Bloc1s4 (Biogenesis of lysosome-related organelles complex 1 subunit 4) in Mus musculus

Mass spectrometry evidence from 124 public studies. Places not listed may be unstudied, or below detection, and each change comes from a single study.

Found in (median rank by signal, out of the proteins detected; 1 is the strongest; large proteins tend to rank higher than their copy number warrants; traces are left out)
IMG microglial cells — no. 1200 of 8100 (1 study)
podocytes — no. 2200 of 7400 (1 study)
pancreatic cancer cells — no. 2300 of 7100 (1 study)
glomerulus — no. 2300 of 6300 (3 studies, 1800 to 4600)
lung adenocarcinoma cells — no. 2200 of 5500 (1 study)
neural progenitor cells — no. 2600 of 6300 (1 study)
gonadal adipose tissue — no. 2600 of 6400 (1 study)
epididymal white adipose tissue — no. 2800 of 6700 (2 studies, 2400 to 3200)
mast cells — no. 2800 of 6600 (1 study)
BV-2 cells — no. 3100 of 8100 (1 study)
gonadal white adipocytes — no. 3100 of 7600 (1 study)
Th17 cells — no. 2800 of 6000 (1 study)
colon — no. 3400 of 8700 (2 studies, 840 to 5900)
bone marrow-derived macrophages — no. 2900 of 6300 (5 studies, 2400 to 5200)
C2C12 myotubes — no. 2700 of 5300 (2 studies, 2000 to 3300)
NIH-3T3 cells — no. 3100 of 6800 (1 study)
subcutaneous white adipose tissue — no. 3000 of 6100 (3 studies, 2800 to 3000)
RAW264.7 cells — no. 2900 of 5300 (3 studies, 1600 to 3600)
immortalized bone marrow-derived macrophages — no. 2500 of 3900 (4 studies, 1900 to 2900)
lung — no. 3700 of 7900 (7 studies, 2100 to 5800)
calvarial osteoblasts — no. 3100 of 4800 (1 study)
primary myoblasts — no. 3400 of 6000 (1 study)
mIMCD3 cells — no. 3300 of 5400 (1 study)
liver — no. 3500 of 6100 (26 studies, middle half 2900 to 4000)
hepatoma cells — no. 4200 of 8600 (1 study)
liver sinusoidal endothelial cells — no. 3700 of 6500 (1 study)
brown adipose tissue — no. 3300 of 5200 (2 studies, 2800 to 3700)
bEnd.3 cells — no. 3300 of 5300 (2 studies, 3000 to 3600)
large intestine — no. 3900 of 7300 (1 study)
cerebral cortex — no. 3600 of 6300 (1 study)
intestine — no. 4100 of 7800 (2 studies, 3400 to 4700)
mini-oocytes — no. 3600 of 6000 (1 study)
stomach — no. 3900 of 7100 (1 study)
ovary — no. 4200 of 7900 (1 study)
activated B cells — no. 4200 of 7800 (2 studies, 3600 to 4700)
microglia — no. 3900 of 6700 (6 studies, 2700 to 5100)
heart — no. 3400 of 4900 (5 studies, 2000 to 4300)
testis — no. 4500 of 8400 (3 studies, 4400 to 5100)
C2C12 cells — no. 3800 of 6100 (2 studies, 2800 to 4800)
kidney tubules — no. 3800 of 6100 (2 studies, 3500 to 4100)
kidney — no. 4000 of 6700 (7 studies, 2000 to 7100)
BMA3.1A7 cells — no. 3700 of 5500 (1 study)
embryonic fibroblasts — no. 4500 of 8200 (5 studies, 3300 to 5600)
spinal cord stem cell cultures — no. 4400 of 7700 (1 study)
glomeruli — no. 5100 of 9700 (1 study)
E0771 cells — no. 4000 of 6000 (1 study)
cultured microglia — no. 4300 of 7000 (1 study)
peritoneal macrophages — no. 4300 of 6800 (1 study)
B cells — no. 4400 of 7000 (2 studies, 4300 to 4500)
cortical neurons — no. 4900 of 8600 (1 study)
spinal cord macrophages — no. 4800 of 8400 (1 study)
spleen — no. 4800 of 7900 (4 studies, 3000 to 5300)
brain — no. 4900 of 7900 (4 studies, 3900 to 6700)
MutuDC cells — no. 4500 of 6400 (1 study)
thymus — no. 5000 of 7900 (2 studies, 4900 to 5000)
retina — no. 5000 of 7700 (1 study)
CD8+ T cells — no. 4800 of 7100 (5 studies, 2100 to 5100)
MIN6 cells — no. 5200 of 8300 (1 study)
pluripotent stem cells — no. 4800 of 7000 (1 study)
skeletal muscle — no. 5000 of 7500 (2 studies, 4200 to 5900)
T cells — no. 5000 of 7400 (1 study)
fibroblasts — no. 5300 of 7900 (1 study)
striatum — no. 5600 of 8800 (1 study)
hippocampal neurons — no. 5400 of 8000 (1 study)
posterior presomitic mesoderm — no. 5400 of 7800 (1 study)
visceral adipose tissue — no. 5900 of 8700 (1 study)
primary neurons — no. 6100 of 9200 (1 study)
hippocampus — no. 5900 of 8400 (1 study)
subcutaneous adipose tissue — no. 6000 of 8700 (1 study)

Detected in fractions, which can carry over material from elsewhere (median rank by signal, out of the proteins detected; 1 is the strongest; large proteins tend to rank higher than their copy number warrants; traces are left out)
kidney, nuclear extract — no. 1300 of 7200 (1 study)

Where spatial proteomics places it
cytoplasm — liver

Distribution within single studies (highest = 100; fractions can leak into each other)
BV-2 cells 100, cultured microglia 38, microglia 29
kidney 100, heart 97, liver 93, gonadal adipose tissue 65, down to large intestine 41

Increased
CD8+ T cells from wild-type mice | CD3/CD28 stimulation for 48 h vs not stimulated, Foxk1 knockout | 2.2-fold (n=4)
medium conditioned for 24 h by gonadal white adipose tissue adipocytes from high-fat-diet-fed mice | medium from Atg7 knockout adipocytes vs medium from wild type adipocytes, both on high-fat diet | 1.7-fold (n=4)
livers of adult female mice after 24 h fasting | hepatocyte Tsc1 knockout with RagA GTP vs wild type | 1.5-fold (n=4)
cytoplasmic fraction of livers from 3-month-old C57BL/6 mice | hepatocyte-specific Atg7 knockout vs control | 4.1-fold
cytoplasmic fraction of livers from 3-month-old C57BL/6 mice | hepatocyte Atg7 knockout with p62 S351A vs control | 3.1-fold
cytoplasmic fraction of livers from 3-month-old C57BL/6 mice | hepatocyte Atg7 knockout with p62 T352A vs control | 2.3-fold
liver of mice | high-fat diet vs normal chow diet | 1.5-fold (n=8)
cultured primary mouse mast cells | IL-4 vs untreated | 1.6-fold (n=4)
cultured primary mouse mast cells | IgE and IL-4 vs untreated | 2.1-fold (n=4)
cultured primary mouse mast cells | IL-4 and IL-33 vs untreated | 1.5-fold (n=4)
oocyte-like cells (mini-oocytes) induced in culture from mouse embryonic stem cells vs fully grown oocytes collected from ovaries of mice | 4F mini-oocytes (day 21) vs in vivo fully grown oocytes | 2.1-fold (n=3)
oocyte-like cells (mini-oocytes) induced in culture from mouse embryonic stem cells vs fully grown oocytes collected from ovaries of mice | 8F mini-oocytes (day 21) vs in vivo fully grown oocytes | 2-fold (n=3)

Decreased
cytoplasmic fraction of livers from 3-month-old C57BL/6 mice | p62 T352A knock-in vs p62 wild type, both with hepatocyte Atg7 knockout | 1.8-fold
mouse macrophages in culture | Neisseria OMVs (50 µg/mL, 24 h) vs PBS | 1.8-fold (n=3)
mouse oocytes and preimplantation embryos | morula vs 8-cell embryo | 1.7-fold (n=3)
primary hepatocytes isolated from liver of adult male C57BL/6NTac mice and 2D-cultured vs liver of adult male C57BL/6NTac mice | 24 h 2D culture of primary hepatocytes vs whole liver | 2.4-fold (n=8)

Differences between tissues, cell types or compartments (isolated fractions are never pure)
Mus musculus nuclear extract | kidney vs liver, ZT4 | 2.1-fold higher (n=3)

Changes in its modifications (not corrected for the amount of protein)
S11 phosphorylation (Q8VED2): mouse 3T3-L1 adipocytes differentiated in culture | dexamethasone vs untreated, both insulin-stimulated | 2.3-fold higher (n=4)